Labeo rohita Nidogen-2 isoform X1 (ROHU_011376)

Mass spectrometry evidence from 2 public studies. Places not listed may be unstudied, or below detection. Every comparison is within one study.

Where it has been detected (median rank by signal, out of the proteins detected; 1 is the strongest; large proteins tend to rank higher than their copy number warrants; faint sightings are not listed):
  kidney (Labeo rohita with Edwardsiella tarda) — no. 120 of 660 (1 study)
  intestine — no. 280 of 2000 (1 study)
  kidney — no. 180 of 820 (1 study)